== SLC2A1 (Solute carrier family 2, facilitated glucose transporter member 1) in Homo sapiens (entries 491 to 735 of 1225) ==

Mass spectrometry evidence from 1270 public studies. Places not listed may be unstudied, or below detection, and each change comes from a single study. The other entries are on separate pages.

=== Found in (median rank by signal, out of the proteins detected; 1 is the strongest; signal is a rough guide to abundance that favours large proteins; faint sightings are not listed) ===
- aortic endothelial cells [#2600 of 8600 (1 study)]
- THP-1 cells (Homo sapiens with Mycobacterium marinum) [#1500 of 3100 (1 study)]
- Flp-In T-REx 293 cells [#2500 of 8300 (1 study)]
- liver endothelial cells [#2500 of 8400 (1 study)]
- cancer-associated fibroblasts [#2300 of 6700 (2 studies, 1300 to 3300)]
- cardiac endothelial cells [#2600 of 8400 (1 study)]
- endothelial cells [#1800 of 4300 (1 study)]
- HepaRG cells [#1300 of 2200 (2 studies)]
- muscle-tendon tissue [#1500 of 3000 (1 study)]
- cholangiocytes [#2400 of 7500 (1 study)]
- SCC13 cells [#1900 of 4400 (1 study)]
- myotubes [#1700 of 3700 (2 studies)]
- platelets [#1700 of 3500 (3 studies, 380 to 2000)]
- differentiated neural progenitor cells [#2200 of 5900 (1 study)]
- neurons [#2200 of 5800 (1 study)]
- SaOS-2 cells [#2100 of 5400 (2 studies, 1400 to 2800)]
- jejunal enterocytes [#2200 of 6200 (1 study)]
- MNT-1 cells [#2200 of 5800 (2 studies, 2100 to 2200)]
- SiHa cells (Homo sapiens with Human papillomavirus type 16) [#1800 of 3900 (1 study)]
- naive pluripotent stem cells [#1900 of 4300 (1 study)]
- colon [#1900 of 4600 (4 studies, 1600 to 3100)]
- bone marrow mesenchymal stem cells [#1800 of 4000 (3 studies, 770 to 4200)]
- HEK293T cells [#2200 of 5800 (23 studies, middle half 1800 to 3100)]
- RPMI-8226 cells [#2300 of 6200 (2 studies, 1900 to 2600)]
- ventricular zone [#1500 of 2600 (1 study)]
- liver [#2000 of 4800 (15 studies, middle half 1500 to 2500)]
- Jurkat cells [#2300 of 6500 (13 studies, middle half 1800 to 3000)]
- NUGC cells [#1400 of 2200 (1 study)]
- ALL-SIL cells [#1700 of 3300 (1 study)]
- NLF cells [#1700 of 3600 (1 study)]
- HFF-1 cells (Homo sapiens with Human betaherpesvirus 5) [#2100 of 5100 (1 study)]
- HFF-1 cells (Homo sapiens with Monkeypox virus) [#1600 of 3000 (1 study)]
- HSB-2 cells [#1700 of 3300 (1 study)]
- paraganglioma [#1700 of 3500 (1 study)]
- H1688 cells [#1400 of 2200 (1 study)]
- HMEC-1 cells [#1700 of 3300 (1 study)]
- adrenal medulla [#1500 of 2400 (1 study)]
- AsPC-1 cells [#1900 of 4000 (3 studies, 940 to 2100)]
- PSN1 cells [#2800 of 8900 (1 study)]
- jejunal mucosa [#2400 of 6400 (1 study)]
- frontal cortex [#1900 of 4100 (3 studies, 920 to 3100)]
- lymphoblastoid cells [#1800 of 3600 (2 studies, 1400 to 2200)]
- OCI-AML3 cells [#2000 of 4300 (3 studies, 1800 to 3100)]
- bronchoalveolar lavage fluid [#2100 of 4600 (1 study)]
- diffuse intrinsic pontine glioma cells [#1600 of 2600 (1 study)]
- anus [#1500 of 2600 (1 study)]
- HBLAK cells [#1500 of 2400 (1 study)]
- metastatic tumor [#1400 of 2100 (1 study)]
- kidney endothelial cells [#2800 of 8500 (1 study)]
- pancreatic duct-like organoids [#2200 of 5200 (2 studies, 1500 to 2900)]
- A549-ACE2 cells (Homo sapiens with Severe acute respiratory syndrome coronavirus 2) [#2400 of 5700 (3 studies, 820 to 3800)]
- cervical squamous cell carcinoma cells [#2500 of 6300 (1 study)]
- U937 cells [#2400 of 5800 (5 studies, 1700 to 4100)]
- RD cells (Homo sapiens with Enterovirus A71) [#1600 of 2600 (1 study)]
- NCI-H660 cells [#3100 of 9500 (1 study)]
- iPSC-derived dopaminergic neurons [#3000 of 8800 (1 study)]
- activated CD4+ T cells [#1900 of 3400 (1 study)]
- AMO-1 cells [#2300 of 5300 (1 study)]
- PC-3 cells [#2500 of 6400 (9 studies, middle half 1100 to 2700)]
- BE(2)-C cells [#2300 of 5400 (2 studies, 2300 to 2400)]
- skin fibroblasts [#2300 of 5100 (4 studies, 970 to 6200)]
- iPSC-derived podocytes [#1900 of 3400 (1 study)]
- CD8+ T cell clones [#1700 of 2800 (1 study)]
- 451Lu cells [#2000 of 4000 (1 study)]
- SK-MEL-28 cells [#2700 of 7000 (2 studies, 2200 to 3200)]
- hCMEC/D3 cells [#2400 of 5500 (2 studies, 2000 to 2700)]
- PEER cells [#1900 of 3400 (1 study)]
- A549-ACE2 cells [#2400 of 5700 (3 studies, 840 to 3700)]
- DKFZ-BT66 cells [#2400 of 5700 (1 study)]
- bone marrow mesenchymal progenitor cells [#1900 of 3500 (1 study)]
- KM12SM cells [#2700 of 6700 (1 study)]
- dental pulp stem cells [#2200 of 4400 (1 study)]
- HaCaT cells (Homo sapiens with Human alphaherpesvirus 1) [#2700 of 6600 (1 study)]
- Ewing sarcoma cells [#2800 of 7300 (1 study)]
- chronic lymphocytic leukemia cells [#2000 of 3800 (3 studies, 1900 to 2700)]
- premotor cortex [#2000 of 3700 (1 study)]
- SK-HEP-1 cells [#2000 of 3600 (1 study)]
- NB4 cells [#2300 of 4900 (2 studies, 2300 to 2400)]
- giant cell tumor of bone cells [#2800 of 7000 (1 study)]
- iPSC-derived astrocytes (Homo sapiens with JC polyomavirus) [#2900 of 7600 (1 study)]
- colon goblet cells [#2800 of 6800 (1 study)]
- fibroblasts (Homo sapiens with Murine respirovirus) [#2900 of 7300 (1 study)]
- adipose-derived stem cells [#1900 of 3100 (1 study)]
- MO3.13 cells [#1900 of 3100 (1 study)]
- colon mucosa [#2400 of 4900 (1 study)]
- exocrine pancreas parenchyma [#1700 of 2500 (1 study)]
- monocyte-derived macrophages [#2700 of 6300 (2 studies, 1700 to 3700)]
- LS180 cells [#3600 of 11000 (1 study)]
- frontal lobe [#1900 of 3000 (1 study)]
- peripheral blood leukemia cells [#2600 of 5600 (3 studies, 1700 to 2700)]
- A549-hACE2 cells [#2800 of 6700 (1 study)]
- intestine [#1700 of 2600 (1 study)]
- femoral artery [#2100 of 3600 (1 study)]
- SW1710 cells [#1700 of 2500 (1 study)]
- SK-N-BE(2) cells (Homo sapiens with Human alphaherpesvirus 3) [#2600 of 5600 (1 study)]
- epidermis of skin equivalent [#2100 of 3700 (1 study)]
- medulla oblongata [#1900 of 2900 (1 study)]
- A549-hACE2 cells (Homo sapiens with Severe acute respiratory syndrome coronavirus 2) [#2900 of 6700 (1 study)]
- HEK293T cells (Homo sapiens with Severe acute respiratory syndrome coronavirus 2) [#2500 of 5200 (1 study)]
- aortic valve [#2200 of 3800 (1 study)]
- kidney [#2100 of 3600 (4 studies, 1200 to 2600)]
- LNCaP cells [#2800 of 6300 (5 studies, 580 to 5500)]
- 2-cell embryo [#2800 of 6100 (1 study)]
- MOLT-16 cells [#2100 of 3400 (1 study)]
- B cells [#2500 of 4900 (2 studies, 980 to 4000)]
- patient-derived glioblastoma cells [#2300 of 4100 (1 study)]
- bone marrow plasma cells [#2800 of 5900 (1 study)]
- BT-474 cells [#2800 of 5800 (4 studies, 580 to 4200)]
- RKO cells [#2800 of 6100 (6 studies, 2200 to 3100)]
- ECRF24 cells [#2100 of 3300 (1 study)]
- Panc-1 cells [#3100 of 7200 (4 studies, 2900 to 4100)]
- KG-1 cells [#2800 of 6000 (1 study)]
- OVCAR-8 cells [#2900 of 6300 (2 studies, 2300 to 3600)]
- lung microvascular endothelial cells [#2500 of 4600 (1 study)]
- 293T cells [#2700 of 5400 (2 studies, 2100 to 3300)]
- CHME3 cells [#2300 of 3800 (1 study)]
- tumor [#2900 of 6200 (1 study)]
- OMM2.5 cells [#2200 of 3400 (1 study)]
- iPSC-derived neural cells [#3400 of 8300 (1 study)]
- 293T cells (Homo sapiens with Severe acute respiratory syndrome coronavirus 2) [#3300 of 7600 (1 study)]
- neuroblastoma cells [#2400 of 3800 (1 study)]
- DKFZ-BT40 cells [#2900 of 5600 (1 study)]
- iPSC-derived neuronal cells [#3300 of 7600 (1 study)]
- HFFF2 cells (Homo sapiens with Human betaherpesvirus 5) [#3200 of 6800 (1 study)]
- Kasumi-1 cells [#2800 of 5200 (2 studies, 2400 to 3200)]
- A431/CCKBR cells [#2300 of 3500 (1 study)]
- SCC61 cells [#2200 of 3300 (1 study)]
- PLB-985 cells [#3000 of 5900 (1 study)]
- meibomian gland carcinoma cells [#2400 of 3800 (1 study)]
- SK-N-SH cells (Homo sapiens with Japanese encephalitis virus) [#2200 of 3200 (1 study)]
- tumor pericytes [#2900 of 5600 (1 study)]
- prostate cancer organoids [#3300 of 7100 (1 study)]
- endometrium [#2400 of 4000 (1 study)]
- umbilical vein endothelial cells [#2800 of 5400 (3 studies, 1800 to 3100)]
- heart left ventricle [#3200 of 6800 (2 studies, 3000 to 3500)]
- Huh7 cells (Homo sapiens with MERS coronavirus) [#3200 of 6900 (1 study)]
- WM239A cells [#3300 of 7200 (1 study)]
- acute myeloid leukemia cells [#2600 of 4300 (1 study)]
- K029A cells [#3100 of 6300 (1 study)]
- urothelial cells [#3400 of 7500 (1 study)]
- T47D cells [#2800 of 5200 (6 studies, 1400 to 3600)]
- ovarian clear cell carcinoma cells [#3100 of 6100 (1 study)]
- OCI-AML2 cells [#2900 of 5200 (2 studies, 2500 to 3300)]
- germinal vesicle oocytes [#3100 of 6000 (1 study)]
- MM6 cells [#3100 of 5900 (1 study)]
- Mono-Mac-6 cells [#3100 of 6000 (1 study)]
- U1 cells (Homo sapiens with Human immunodeficiency virus 1) [#3300 of 6400 (1 study)]
- MM.1S cells [#3200 of 6100 (4 studies, 2000 to 5700)]
- endothelial colony forming cells [#3700 of 8300 (1 study)]
- BJ-5ta cells [#3300 of 6400 (1 study)]
- interventricular septum [#3000 of 5400 (1 study)]
- peripheral blood mononuclear cells [#3300 of 6300 (3 studies, 2500 to 3400)]
- D283 Med cells [#4000 of 9600 (1 study)]
- pericytes [#3300 of 6500 (1 study)]
- transplanted colon organoids [#2800 of 4700 (1 study)]
- osteosarcoma cells [#3500 of 7100 (1 study)]
- urothelial cells (Homo sapiens with BK polyomavirus) [#3600 of 7500 (1 study)]
- THP-1 macrophages (Homo sapiens with Vaccinia virus) [#3600 of 7200 (1 study)]
- MUTZ-3 cells [#2700 of 4200 (1 study)]
- SNU-423 cells [#3400 of 6600 (1 study)]
- pancreatic islets [#3500 of 6900 (1 study)]
- kidney tubulointerstitium [#3500 of 6800 (1 study)]
- ME-1 cells [#3200 of 5800 (1 study)]
- HEK293A cells [#2800 of 4400 (1 study)]
- left atrium [#3100 of 5300 (1 study)]
- synovial fibroblasts [#3300 of 6000 (1 study)]
- VCaP cells [#3600 of 7100 (1 study)]
- left ventricle [#3200 of 5600 (4 studies, 2800 to 4100)]
- leukemic stem/progenitor cells [#3800 of 7800 (1 study)]
- foreskin fibroblasts [#3700 of 7200 (1 study)]
- Ewing sarcoma xenograft tumors (Homo sapiens with Mus musculus) [#3300 of 5600 (1 study)]
- OCI-Ly1 cells [#4000 of 7900 (1 study)]
- SD-1 cells [#3400 of 5700 (1 study)]
- HK-2 cells (Homo sapiens with Severe acute respiratory syndrome coronavirus 2) [#3000 of 4300 (1 study)]
- AML blasts [#3200 of 5000 (1 study)]
- KG-1a cells [#3500 of 6000 (1 study)]
- pancreatic neuroendocrine neoplasm [#3800 of 7000 (1 study)]
- OCI-AML5 cells [#3500 of 5900 (1 study)]
- MOLT-4 cells [#3600 of 6100 (1 study)]
- SK-N-BE(2) cells [#3800 of 6600 (2 studies, 2500 to 5000)]
- pericytes (Homo sapiens with Human immunodeficiency virus 1 with Severe acute respiratory syndrome coronavirus 2) [#3800 of 6500 (1 study)]
- RC-K8 cells [#4100 of 7800 (1 study)]
- SKM-1 cells [#3600 of 6000 (1 study)]
- EA.hy926 cells [#4200 of 7900 (2 studies, 3000 to 5500)]
- HFFF-TERT fibroblasts (Homo sapiens with Human betaherpesvirus 5) [#4000 of 7000 (2 studies)]
- GP2d cells [#3900 of 6700 (1 study)]
- T-ALL cells [#4100 of 7500 (1 study)]
- luminal progenitor cells [#3700 of 5800 (1 study)]
- RS4;11 cells [#3700 of 5800 (1 study)]
- fibroblasts (Homo sapiens with human cytomegalovirus) [#3900 of 6600 (1 study)]
- pericytes (Homo sapiens with Severe acute respiratory syndrome coronavirus 2) [#3900 of 6500 (1 study)]
- SIG-M5 cells [#3700 of 5800 (1 study)]
- EOL-1 cells [#3700 of 5900 (1 study)]
- right atrium [#3600 of 5300 (1 study)]
- LGG275 astrocytoma cells [#3500 of 5300 (1 study)]
- brain microvascular endothelial cells [#3600 of 5300 (3 studies, 2600 to 4700)]
- mobilized peripheral blood CD34+ cells [#4500 of 8300 (1 study)]
- cancer cell lines [#4100 of 6900 (2 studies, 3800 to 4400)]
- ML-2 cells [#3800 of 5800 (1 study)]
- renal proximal tubular epithelial cells (Homo sapiens with BK polyomavirus) [#4300 of 7500 (1 study)]
- valve interstitial cells [#4300 of 7600 (1 study)]
- renal proximal tubular epithelial cells [#4300 of 7500 (1 study)]
- JeKo-1 cells [#3800 of 5500 (1 study)]
- MCF7 and T47D cells [#4400 of 7400 (1 study)]
- fibroblasts (Homo sapiens with Human betaherpesvirus 5) [#4300 of 6900 (1 study)]
- BT-549 cells [#4400 of 7000 (3 studies, 2600 to 4400)]
- TT cells [#4700 of 8100 (1 study)]
- LNCaP AI cells [#4300 of 6700 (1 study)]
- cultured breast cell line [#4500 of 6900 (1 study)]
- GSC456 glioblastoma stem cells [#4500 of 7000 (1 study)]
- Hep3B2.1-7 cells [#4400 of 6600 (1 study)]
- KBM-7 cells [#5000 of 7500 (1 study)]
- liver sinusoidal endothelial cells [#4700 of 6800 (1 study)]
- MD55A3 cells [#5200 of 7700 (1 study)]

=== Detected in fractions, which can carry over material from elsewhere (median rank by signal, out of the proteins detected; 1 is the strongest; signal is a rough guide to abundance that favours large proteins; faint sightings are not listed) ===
- ARPE-19 cells, early endosomes [#5 of 2600 (1 study)]
- Caco-2 cells, membranes [#7 of 2600 (1 study)]
- ARPE-19 cells, late endosomes [#11 of 2400 (1 study)]
- SW480 cells, extracellular vesicles [#10 of 1600 (2 studies, 7 to 12)]
- AGS cells, extracellular vesicles (Homo sapiens with Helicobacter pylori) [#12 of 1600 (1 study)]
- red blood cells, membrane vesicles [#7 of 410 (1 study)]
- ARPE-19 cells, extracellular vesicles [#15 of 1700 (1 study)]
- red blood cells, membranes [#11 of 770 (2 studies, 10 to 12)]
- AGS cells, extracellular vesicles [#15 of 1400 (1 study)]
- MRC-5 cells, membranes [#26 of 2800 (1 study)]
- Kelly cells, plasma membrane [#29 of 3400 (1 study)]
- N/TERT keratinocytes, cell surface [#30 of 2800 (1 study)]
- HT-29 cells, extracellular vesicles [#28 of 2300 (1 study)]
- myoblasts, membranes [#32 of 3000 (1 study)]
- 786-O cells, extracellular vesicles [#16 of 690 (1 study)]
- MDA-MB-231 cells, cell surface [#8 of 170 (1 study)]
- MDA-MB-231 cells, membranes [#48 of 4300 (1 study)]
- cerebral cortex, microvessels [#59 of 6100 (1 study)]
- BJAB cells, cell surface [#26 of 940 (1 study)]
- stromal vascular fraction, extracellular vesicles [#20 of 390 (1 study)]
- T128 cells, cell surface [#57 of 2800 (1 study)]
- OVCAR-8 cells, cell surface [#41 of 1300 (1 study)]
- SK-N-BE(2)-C cells, plasma membrane [#87 of 4900 (1 study)]
- EBV B lymphoblastoid cells, cell surface [#67 of 2700 (1 study)]
- Caco-2 cells, extracellular vesicles [#54 of 1700 (1 study)]
- amniotic fluid, extracellular vesicles [#86 of 3400 (3 studies, 81 to 220)]
- IMR-5 cells, plasma membrane [#100 of 4500 (1 study)]
- ARH-77 cells, cell surface [#83 of 2500 (1 study)]
- THP-1 cells, cell surface [#39 of 540 (1 study)]
- KOPN-8 cells, cell surface [#79 of 2100 (1 study)]
- adipocytes, extracellular vesicles [#53 of 920 (1 study)]